# pre-rRNA 2'-O-ribose RNA methyltransferase FTSJ3 (Ftsj3) in Mus musculus

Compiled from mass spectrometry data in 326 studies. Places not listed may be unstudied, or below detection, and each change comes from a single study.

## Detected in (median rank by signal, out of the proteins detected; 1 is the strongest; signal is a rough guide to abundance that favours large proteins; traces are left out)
E0771 cells — rank 260 of 6000 (1 study)
MH22a cells — rank 420 of 6300 (1 study)
N9 microglia — rank 520 of 6300 (1 study)
LLC cells — rank 540 of 5500 (1 study)
gastruloids — rank 540 of 5000 (1 study)
B16-F10 cells — rank 680 of 7400 (1 study)
colon epithelium (Mus musculus with Citrobacter rodentium) — rank 660 of 6300 (1 study)
activated CD4+ T cells — rank 580 of 4600 (2 studies, 520 to 650)
NSC-34 cells — rank 720 of 6300 (1 study)
Pfa1 cells — rank 580 of 4100 (1 study)
activated B cells — rank 850 of 7800 (2 studies, 590 to 1100)
IMG microglial cells — rank 880 of 7700 (2 studies, 870 to 890)
CGR8 cells — rank 830 of 6000 (1 study)
embryonic stem cells — rank 770 of 4900 (26 studies, middle half 580 to 1000)
J774A.1 cells — rank 840 of 5900 (1 study)
spermatogonia — rank 850 of 5900 (2 studies, 290 to 1400)
BMA3.1A7 cells — rank 830 of 5500 (1 study)
head — rank 860 of 5800 (1 study)
blood progenitor cells — rank 1000 of 8300 (1 study)
embryo — rank 870 of 5700 (1 study)
LM3 cells — rank 920 of 5800 (1 study)
lymph node T cells — rank 1000 of 7000 (1 study)
Neuro-2a cells — rank 1000 of 6900 (3 studies, 830 to 1200)
Ba/F3 cells — rank 890 of 4900 (3 studies, 840 to 1600)
blastocyst — rank 830 of 4300 (4 studies, 740 to 1100)
NIH-3T3 cells — rank 910 of 4900 (7 studies, 660 to 1400)
B16 cells — rank 980 of 5600 (1 study)
cytotoxic T cells — rank 1100 of 6600 (5 studies, 910 to 1200)
preCFU-E bone marrow progenitors — rank 890 of 4400 (1 study)
cancer-associated fibroblasts — rank 1000 of 5500 (1 study)
Th17 cells — rank 940 of 4600 (2 studies, 870 to 1000)
pluripotent stem cells — rank 1200 of 7000 (1 study)
CD8+ T cells — rank 1200 of 6600 (13 studies, middle half 640 to 1700)
immortalized macrophages — rank 1000 of 4900 (1 study)
posterior presomitic mesoderm — rank 1300 of 7400 (1 study)
ML-1 cells — rank 1300 of 7000 (1 study)
Th2 cells — rank 1300 of 7200 (2 studies, 770 to 1800)
lung tumor-derived cells — rank 650 of 1800 (1 study)
somites — rank 1300 of 7500 (1 study)
muscle satellite cells — rank 800 of 2700 (1 study)
anterior presomitic mesoderm — rank 1300 of 7500 (1 study)
kidney medullary cells — rank 1000 of 4200 (1 study)
RAW264.7 cells — rank 1200 of 5100 (4 studies, 550 to 1700)
fibroblasts — rank 1300 of 6400 (2 studies, 1300 to 1400)
MutuDC cells — rank 1400 of 6400 (1 study)
Y1 cells — rank 1000 of 3400 (1 study)
mammary tumor cells — rank 920 of 2700 (1 study)
T cells — rank 1400 of 6100 (3 studies, 420 to 1500)
BV-2 cells — rank 1400 of 6100 (4 studies, 780 to 1800)
induced regulatory T cells — rank 1100 of 3800 (1 study)
B cells — rank 1400 of 6000 (3 studies, 830 to 3200)
RIL-175 cells — rank 830 of 1900 (1 study)
embryo head — rank 1700 of 7400 (1 study)
CLU177 cells — rank 1200 of 4100 (1 study)
T-cell blasts — rank 1300 of 4100 (1 study)
Hoxb8 progenitor cells — rank 1400 of 4800 (1 study)
iKras PDAC cells — rank 1400 of 5100 (1 study)
embryonic fibroblasts — rank 1400 of 5300 (24 studies, middle half 1100 to 2100)
MEF cells — rank 1400 of 5100 (1 study)
mIMCD-3 cells — rank 1500 of 5100 (2 studies, 1000 to 1900)
naive CD8+ T cells — rank 1400 of 4700 (2 studies, 640 to 2200)
preMegE bone marrow progenitors — rank 1300 of 4200 (1 study)
CT26 cells — rank 960 of 2100 (1 study)
spinal cord neural stem cells — rank 1600 of 5400 (1 study)
8-cell embryo — rank 1400 of 3900 (2 studies, 1200 to 1600)
immortalized bone marrow-derived macrophages — rank 1400 of 3900 (4 studies, 1100 to 1800)
spinal cord stem cell cultures — rank 1600 of 4900 (1 study)
bone marrow-derived macrophages — rank 1800 of 6100 (7 studies, 1200 to 3900)
lung adenocarcinoma cells — rank 1800 of 5500 (1 study)
KP-1 cells — rank 1400 of 3600 (1 study)
γδT17 cells — rank 1900 of 6100 (1 study)
intestinal organoids — rank 1800 of 5300 (2 studies, 1500 to 2000)
hematopoietic stem cells — rank 1700 of 5100 (2 studies, 970 to 2500)
lineage-negative bone marrow cells — rank 1500 of 4000 (1 study)
Pfa1 embryonic fibroblasts — rank 1100 of 1900 (1 study)
marginal zone B cells — rank 1700 of 4900 (1 study)
splenic marginal zone B cells — rank 1700 of 4900 (1 study)
CD4+ T cells — rank 1900 of 6100 (9 studies, middle half 1400 to 2200)
spermatocytes — rank 2100 of 7000 (1 study)
spleen B cells — rank 1900 of 5900 (2 studies, 1600 to 2300)
primary myoblasts — rank 1800 of 5000 (2 studies, 690 to 2900)
hepatoma cells — rank 2400 of 8600 (1 study)
tenocytes — rank 2100 of 6200 (1 study)
muscle stem cells — rank 2200 of 6900 (1 study)
cortical astrocytes — rank 2200 of 6500 (1 study)
colon epithelial cells — rank 2100 of 5800 (4 studies, 1000 to 3600)
pancreatic cancer organoids — rank 2000 of 5100 (1 study)
osteoclasts — rank 1600 of 3400 (1 study)
small cell lung cancer cells — rank 2100 of 5700 (1 study)
natural killer cells — rank 1900 of 4600 (2 studies, 1700 to 2100)
hematopoietic progenitor cells — rank 2300 of 6600 (1 study)
pre-B cells — rank 1500 of 3000 (2 studies, 1100 to 2000)
pancreatic cancer cells — rank 2400 of 7100 (1 study)
hepatocytes — rank 2300 of 6600 (3 studies, 1800 to 2400)
AML cells — rank 2200 of 5600 (1 study)
spleen — rank 2600 of 8100 (7 studies, 1100 to 4600)
naive CD4+ T cells — rank 1800 of 3800 (3 studies, 1700 to 2000)
NCU10K cells — rank 1800 of 3600 (1 study)
neuroblastoma tumor — rank 2700 of 8200 (2 studies, 1500 to 3900)
AML12 cells — rank 1900 of 4100 (3 studies, 1800 to 2300)
bEnd.3 cells — rank 2300 of 5600 (1 study)
Hepa 1-6 cells — rank 2500 of 6100 (2 studies, 2100 to 2900)
retinal progenitor cells — rank 2200 of 4700 (1 study)
C2C12 cells — rank 2500 of 6100 (2 studies, 1900 to 3200)
cortical neurons (Mus musculus with West Nile virus) — rank 2300 of 4800 (1 study)
KPK cells — rank 2000 of 3700 (1 study)
femur — rank 2600 of 6200 (1 study)
Hoxb8-FL cells — rank 1700 of 2600 (1 study)
intestinal crypts — rank 2100 of 3800 (2 studies, 2000 to 2100)
pancreatic epithelial cells — rank 2500 of 5400 (1 study)
peritoneal exudate cells — rank 2400 of 4700 (1 study)
bone marrow pro/pre-B cells — rank 2200 of 4200 (1 study)
macrophages — rank 2500 of 5500 (2 studies, 2400 to 2700)
thymus — rank 3100 of 7900 (2 studies, 2400 to 3800)
lung — rank 2800 of 6300 (5 studies, 1700 to 6000)
gastric epithelial cells — rank 2300 of 4400 (1 study)
activated splenocytes — rank 2500 of 5000 (1 study)
fetal liver HSPCs — rank 2100 of 3300 (1 study)
neural stem cells — rank 2300 of 4000 (3 studies, 1100 to 2700)
bone marrow monocytes — rank 2400 of 4200 (1 study)
mast cells — rank 3100 of 6600 (1 study)
testis — rank 3600 of 8900 (2 studies, 1900 to 5200)
pericytes — rank 2700 of 5000 (1 study)
forearm bone — rank 3200 of 6400 (1 study)
pelvis — rank 3100 of 6100 (1 study)
small intestine epithelium — rank 2600 of 4200 (2 studies, 2300 to 2900)
glomerulus — rank 3500 of 7400 (2 studies)
neocortex — rank 2900 of 5100 (1 study)
mini-oocytes — rank 3200 of 6000 (1 study)
liver — rank 3400 of 6500 (24 studies, middle half 2900 to 4300)
pancreas — rank 3600 of 7400 (2 studies, 3400 to 3800)
round spermatids — rank 3500 of 7000 (1 study)
cortical neurons — rank 3100 of 5500 (3 studies, 2700 to 4900)
kidney glomerulus — rank 4000 of 8800 (1 study)
bone marrow inflammatory monocytes — rank 3500 of 6700 (1 study)
lung tumor — rank 3000 of 5000 (2 studies, 2900 to 3100)
gonadal white adipocytes — rank 3800 of 7600 (1 study)
Paneth cells (Mus musculus with Salmonella enterica) — rank 2900 of 4600 (1 study)
cardiac outflow tract — rank 3500 of 6200 (1 study)
GT1-7 cells — rank 2800 of 4200 (1 study)
colon — rank 4300 of 9400 (2 studies, 3300 to 5200)
Paneth cells — rank 3000 of 4600 (1 study)
microglia — rank 3800 of 7000 (5 studies, 620 to 5100)
spinal cord macrophages — rank 4100 of 8400 (1 study)
intestinal epithelial cells — rank 3800 of 7300 (1 study)
jejunum — rank 3700 of 6700 (2 studies, 2300 to 5200)
ovary — rank 3800 of 6900 (2 studies, 3400 to 4300)
peritoneal macrophages — rank 3800 of 6800 (1 study)
diaphragm — rank 3600 of 6100 (1 study)
colon (Mus musculus with Citrobacter rodentium) — rank 3200 of 4700 (1 study)
peritoneal mast cells — rank 3200 of 4700 (1 study)
lung fibroblasts — rank 4100 of 7100 (1 study)
splenic red pulp macrophages — rank 4000 of 6400 (1 study)
heart — rank 3900 of 6000 (2 studies, 2900 to 4900)
paw skin — rank 4200 of 6900 (2 studies, 4200 to 4300)
kidney — rank 4600 of 7900 (5 studies, 1900 to 5400)
liver sinusoidal endothelial cells — rank 4200 of 6500 (1 study)
forebrain — rank 4600 of 7600 (1 study)
stomach — rank 4800 of 8000 (2 studies, 4600 to 4900)
MIN6 cells — rank 4900 of 8300 (1 study)
brain — rank 4800 of 7800 (5 studies, 1900 to 6500)
pancreatic islets — rank 4600 of 7000 (2 studies, 3900 to 5300)
cultured microglia — rank 4700 of 7000 (1 study)
intestine — rank 5000 of 7800 (2 studies, 4900 to 5200)
skeletal muscle — rank 5100 of 7500 (2 studies, 4300 to 5900)
cerebral cortex — rank 5900 of 8600 (1 study)
hippocampus — rank 5800 of 8400 (1 study)
glomeruli — rank 6700 of 9700 (1 study)

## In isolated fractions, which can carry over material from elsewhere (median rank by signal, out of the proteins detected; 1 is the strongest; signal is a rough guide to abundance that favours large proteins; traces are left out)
embryonic stem cells, mitotic chromosomes — rank 130 of 3100 (1 study)
embryonic stem cells, nucleus — rank 170 of 4200 (3 studies, 150 to 1200)
pluripotent stem cells, chromatin — rank 220 of 5600 (1 study)
embryonic stem cells, chromatin — rank 180 of 3400 (6 studies, 130 to 320)
early differentiated embryonic stem cells, chromatin — rank 280 of 4200 (1 study)
epiblast stem cells, chromatin — rank 340 of 4000 (1 study)
stem cells, chromatin — rank 660 of 4600 (1 study)
embryonic stem cells, acid-extracted histones — rank 350 of 1200 (1 study)
leptotene/zygotene spermatocytes, chromatin — rank 440 of 1700 (1 study)
C2C12 cells, nucleus — rank 860 of 5800 (1 study)
embryonic stem cells, cytosol — rank 670 of 3300 (1 study)
iKras PDAC cells, RNA-bound proteins (OOPS interface) — rank 550 of 2200 (1 study)
hepatic stellate cells, membranes — rank 750 of 3900 (1 study)
forebrain excitatory neurons, nucleus — rank 570 of 2100 (1 study)
embryonic stem cells, nuclear extract — rank 890 of 3200 (2 studies, 740 to 1000)
small intestinal epithelial cells, membranes — rank 1400 of 6400 (1 study)
mesothelial cells, membranes — rank 1300 of 6000 (1 study)

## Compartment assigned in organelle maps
nucleus — RAW264.7 cells
nucleus, non-chromatin — E14TG2a cells

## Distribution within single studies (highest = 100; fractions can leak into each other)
liver 100, kidney 55, brain 38
morula 100, blastocyst 91, 8-cell embryo 64, 4-cell embryo 21, down to MII oocytes 5
BV-2 cells 100, microglia 36, cultured microglia 9
fractions of 4T1 cells: motile vesicles 100, 2800 g pellet 17, small extracellular vesicles 5, large extracellular vesicles 5

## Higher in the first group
8-cell embryo vs 4-cell embryo, in mouse oocytes and preimplantation embryos: 3.2-fold (n=3)
LPS + IL-4 stimulation vs naive, in primary B cells from mouse lymph nodes, activated in culture: 11-fold (n=3)
activated vs naive, in primary B cells from mouse lymph nodes: 11-fold (n=3)
LPS and IL-4 (24 h) vs naive, in CD19+ B cells sorted from lymph nodes of adult C57BL/6 mice: 5.8-fold (n=3)
anti-CD40 (40 h) vs naive, in B cells purified from lymph nodes of adult C57BL/6 mice: 2.8-fold (n=3)
anti-CD40 + IL-4 (40 h) vs naive, in B cells purified from lymph nodes of adult C57BL/6 mice: 5.1-fold (n=3)
anti-IgM (40 h) vs naive, in B cells purified from lymph nodes of adult C57BL/6 mice: 5.6-fold (n=3)
anti-IgM + anti-CD40 (40 h) vs naive, in B cells purified from lymph nodes of adult C57BL/6 mice: 7.3-fold (n=3); this study has 2 more such comparisons
chronic inflammation vs control, in CD11b-low precursors, in Ly6C-high CD11b-low monocytes (homeostatic osteoclast precursors) sorted from bone marrow of mice: 1.6-fold (n=4)
leukemia with heterozygous mutant IL7R vs control pro/pre-B cells, in sorted CD45-intermediate B220-intermediate IgM-negative pro- and pre-B cell precursors from bone marrow of mice: 2.2-fold (n=3)
leukemia with homozygous mutant IL7R vs control pro/pre-B cells, in sorted CD45-intermediate B220-intermediate IgM-negative pro- and pre-B cell precursors from bone marrow of mice: 2.5-fold (n=3)
CD3/CD28 activation for 24 h vs non-stimulated, empty vector, in primary CD4+ T cells from mice transduced with an empty vector: 2.2-fold (n=4)
CD3/CD28 activation for 48 h vs non-stimulated, empty vector, in primary CD4+ T cells from mice transduced with an empty vector: 2.6-fold (n=4)
NAE1 knockout vs wild type, in activated CD8+ T cells from mice: 2.4-fold (n=4)
CD3/CD28 stimulation for 48 h vs not stimulated, Foxk1 knockout, in CD8+ T cells from wild-type mice: 2.3-fold (n=4)
wild-type C. rodentium-attached cells (6 dpi) vs uninfected, in EpCAM+ colonic epithelial cells sorted from distal colon of C57BL/6 mice: 1.7-fold (n=3)
CRM12 C. rodentium-attached cells (6 dpi) vs uninfected, in EpCAM+ colonic epithelial cells sorted from distal colon of C57BL/6 mice: 2-fold (n=3)
CYLD-deficient vs wild-type, day 4 of reprogramming, in mouse embryonic fibroblasts and early iPSC colonies during reprogramming with Yamanaka factors: 1.8-fold (n=3)
day 3 vs day 0 of reprogramming, wild-type, in mouse embryonic fibroblasts and early iPSC colonies during reprogramming with Yamanaka factors: 1.6-fold (n=3)
day 3 vs day 0 of reprogramming, CYLD-deficient, in mouse embryonic fibroblasts and early iPSC colonies during reprogramming with Yamanaka factors: 1.6-fold (n=3)
Kras G12D induction (doxycycline 24 h) vs uninduced, in RNA-crosslinked protein interface fraction (OOPS) of mouse iKras pancreatic ductal adenocarcinoma cells: 1.6-fold (n=6)
LPS (6 h) vs untreated, in MARCKS knockout cells, in immortalized mouse macrophages with CRISPR MARCKS knockout: 1.5-fold (n=3)
LPS (24 h) vs untreated, in MARCKS knockout cells, in immortalized mouse macrophages with CRISPR MARCKS knockout: 1.9-fold (n=3)
wild-type Citrobacter rodentium infection vs uninfected, in intestinal epithelial cells isolated from the colon of mice: 2.3-fold (n=2)
sepsis-associated acute kidney injury vs sepsis without kidney injury, both 24 h after LPS, in kidney of adult male C57BL/6 mice: 3.4-fold (n=6)
liver-specific Lonp1 knockout vs wild type, in liver of mice: 2.3-fold (n=3)
morula vs 8-cell embryo, in mouse oocytes and preimplantation embryos: 1.5-fold (n=3)
24 h activation with anti-CD3/CD28 vs resting, young mice, in naive CD4+ T cells purified from spleens of mice: 9.5-fold (n=3)
cycloheximide vs control, in mouse NIH/3T3 fibroblasts: 1.7-fold (n=4)
IL-1β and IL-23 (psoriatic) vs IL-7 alone (homeostatic), in in vitro-expanded IL-17-producing γδ T cells from mouse lymph nodes: 1.6-fold (n=12)

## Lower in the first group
Myc knockout vs control, in splenic follicular B cells from mice, sorted and activated in culture with anti-IgM and IL-4 for 24 h: 1.7-fold (n=3)
rapamycin vs no rapamycin, both with anti-IgM + anti-CD40 + IL-4, in primary B cells from mouse lymph nodes, activated in culture: 1.7-fold (n=3)
MYCi361 vs untreated, both activated, in primary B cells from mouse lymph nodes: 1.5-fold (n=3)
quizartinib (24 h) vs untreated, in mouse Ba/F3 cells expressing FLT3-ITD with the insertion in the juxtamembrane domain: 1.6-fold (n=4)
Compound 27 Elovl1 inhibitor (7 days) vs vehicle, in membrane fraction of bone marrow cells from INR leukemic mice co-cultured with bone marrow endothelial cells: 2.4-fold (n=3)
C. rodentium-attached vs non-attached cells, wild-type infection at 6 dpi, in EpCAM+ colonic epithelial cells sorted from distal colon of C57BL/6 mice: 2.1-fold (n=3)
C. rodentium-attached vs non-attached cells, CRM12 infection at 6 dpi, in EpCAM+ colonic epithelial cells sorted from distal colon of C57BL/6 mice: 1.6-fold (n=3)
oxaliplatin (50 uM, 48 h) vs vehicle, in cultured dorsal root ganglion explants of adult wild-type mice: 1.8-fold (n=4)
oxaliplatin (25 uM, 48 h) vs vehicle, in cultured dorsal root ganglion explants of adult wild-type mice: 1.9-fold (n=4)
2i + LIF medium vs serum + LIF medium, in chromatin purified by SPACE from 46C mouse embryonic stem cells: 2-fold (n=2)
50 nM rapamycin (40 h) vs DMSO in Ctu1 knockout cells, in mouse EPP2 pancreatic cancer cells with doxycycline-induced Cas9: 1.7-fold (n=5)
50 nM rapamycin (40 h) vs DMSO in Elp3 knockout cells, in mouse EPP2 pancreatic cancer cells with doxycycline-induced Cas9: 1.8-fold (n=5)
day 4 neutrophils vs day 0 progenitors, control cells, in neutrophils differentiated from mouse Hoxb8 cells for 4 days vs mouse Hoxb8 cell-derived progenitors, before differentiation: 12-fold (n=3)
differentiated enterocyte-like state (Wnt inhibition with IWP-2) vs crypt-like state (Wnt stimulation with CHIR99021), in mini-gut organoids grown from mouse Lgr5+ intestinal stem cells in Matrigel: 4.5-fold (n=3)
differentiated (Wnt inhibition, IWP-2) vs crypt-like (Wnt stimulation, CHIR99021), in mini-gut organoids grown in Matrigel from mouse Lgr5+ intestinal stem cells: 4.4-fold (n=3)
lorlatinib vs DMSO, in mouse lung tumor-derived cells expressing Eml4-Alk variant 3: 2.4-fold (n=4)
Neisseria OMVs (50 µg/mL, 24 h) vs PBS, in mouse macrophages in culture: 1.6-fold (n=3)
LPS (100 ng/ml, 24 h) vs untrained, in macrophages differentiated in culture from mouse Hoxb8 progenitors with M-CSF: 1.6-fold (n=4)
poly(I:C) (10 µg/ml, 24 h) vs untrained, in macrophages differentiated in culture from mouse Hoxb8 progenitors with M-CSF: 2.2-fold (n=4)
tirapazamine-resistant subline (kept in 5 µM tirapazamine) vs parental line, in mouse MH22a hepatoma cells: 1.4-fold (n=3)
E15.5 vs E14, in neocortex lysate of CD-1 mice: 2.3-fold (n=3)
valinomycin with oleic acid vs valinomycin alone, in mouse NIH-3T3 fibroblasts: 3.7-fold (n=3)
early diplotene vs late pachytene spermatocytes, in sorted male germ cells from mouse testis: 2.8-fold (n=3)

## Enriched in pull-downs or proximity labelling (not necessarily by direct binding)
FUS pull-down vs control pull-down, in affinity pull-downs from cultured mouse cells: 3.6-fold (n=4)
Klf2 pull-down vs control pull-down, in nuclear extracts of mouse embryonic stem cells incubated with beads: 2.1-fold (n=2, technical repeats)
Mta2-GFP pull-down vs untagged control pull-down, in anti-GFP pull-downs from nuclear extracts of mouse E14 embryonic stem cells: 2.9-fold (n=3, technical repeats)
flow-sorted mitotic chromosomes vs mitotic lysate pellet, in mitotic lysate pellet of metaphase-arrested mouse E14Tg2a embryonic stem cells: 4-fold (n=3)
TET1 pull-down from wild-type cells vs Tet1 knockout cells, in anti-TET1 ChIP-MS pull-downs from mouse embryonic stem cells grown in serum plus LIF: quantified only in wild type (n=3)
EED pull-down vs control IgG, in co-immunoprecipitations from wild-type mouse embryonic stem cells: quantified only in EED pull-down (n=3)
EU-labelled vs no-EU control, 0 h of NANOG degradation, in EU-RNA click-chemistry pull-downs from mouse embryonic stem cells: 7.6-fold (n=3)
EU-labelled vs no-EU control, 2 h of NANOG degradation, in EU-RNA click-chemistry pull-downs from mouse embryonic stem cells: 5.9-fold (n=3)
EU-labelled vs no-EU control, 6 h of NANOG degradation, in EU-RNA click-chemistry pull-downs from mouse embryonic stem cells: 2.5-fold (n=3)
FLAG-Trnp1 pull-down vs untagged Trnp1 control, in anti-FLAG pull-downs from nuclear extracts of mouse P19 cells expressing Trnp1: 2.6-fold (n=3)
EED pull-down from wild-type vs Eed knockout cells, in anti-EED pull-downs from mouse trophoblast stem cells: 3.7-fold (n=3)
KLF5 antibody pull-down vs IgG control, in anti-KLF5 and control IgG immunoprecipitations from mouse trophoblast stem cells: quantified only in TSC KLF5 (n=3)

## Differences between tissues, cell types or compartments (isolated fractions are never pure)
MoVes vs small EVs, in extracellular vesicles from mouse 4T1 breast cancer cells: 22-fold higher (n=3)
MoVes vs large EVs, in extracellular vesicles from mouse 4T1 breast cancer cells: 18-fold higher (n=3)
CD11b-high vs CD11b-low precursors, both from control mice, in Mus musculus bone marrow monocytes: 1.6-fold lower (n=4)
liver vs brain, in Mus musculus: 2.6-fold higher (n=2)
liver vs brain, in Mus musculus: 1.6-fold higher (n=2)
pDC vs cDC1, in Mus musculus: 2-fold lower (n=4)
pDC vs cDC2, in Mus musculus: 1.8-fold lower (n=4)
preCFU-E vs preMegE, both wild type, in Mus musculus: 1.9-fold higher (n=3)
TIS vs parental cell lysate, in Mus musculus T-cell blasts: 3.8-fold lower (n=3)
exosomes vs parental cell lysate, in Mus musculus T-cell blasts: 2.6-fold lower (n=3)

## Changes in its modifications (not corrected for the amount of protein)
S333 phosphorylation (Q9DBE9): TNF vs untreated, both insulin-stimulated, in mouse 3T3-L1 adipocytes differentiated in culture: 2.7-fold higher (n=4)
S335 and/or S336 phosphorylation (Q9DBE9): 32 °C vs 37 °C, both in 350 mOsm/l medium, in quiescent primary lung fibroblasts from mice, grown to confluence in culture: 1.4-fold higher (n=2)
S576 phosphorylation (Q9DBE9): dexamethasone vs untreated, both unstimulated, in mouse 3T3-L1 adipocytes differentiated in culture: 1.6-fold higher (n=4)
S576 phosphorylation (Q9DBE9): TNF vs untreated, both unstimulated, in mouse 3T3-L1 adipocytes differentiated in culture: 1.7-fold higher (n=4)
S576 phosphorylation (Q9DBE9): MEK inhibitor vs DMSO, in mouse Ba/F3 pro-B cells expressing JAK2 V617F: 1.6-fold higher (n=4)
S576 phosphorylation (Q9DBE9): quizartinib (24 h) vs untreated, in mouse Ba/F3 cells expressing FLT3-ITD with the insertion in the juxtamembrane domain: 2.3-fold lower (n=4)
S576 phosphorylation (Q9DBE9): 72 h of epiblast-like cell induction vs untreated, in mouse embryonic stem cells (E14TG2a) differentiated towards epiblast-like cells: 2.6-fold higher (n=4)
S668 phosphorylation (Q9DBE9): etoposide (0.5 µM, 4 h) vs untreated, in mouse embryonic stem cells grown in SILAC medium: 5.5-fold lower (n=2)
S679 phosphorylation (Q9DBE9): quizartinib (24 h) vs untreated, in mouse Ba/F3 cells expressing FLT3-ITD with the insertion in the juxtamembrane domain: 2.9-fold lower (n=4)
S679 phosphorylation (Q9DBE9): etoposide (0.5 µM, 4 h) vs untreated, in mouse embryonic stem cells grown in SILAC medium: 4.1-fold lower (n=2)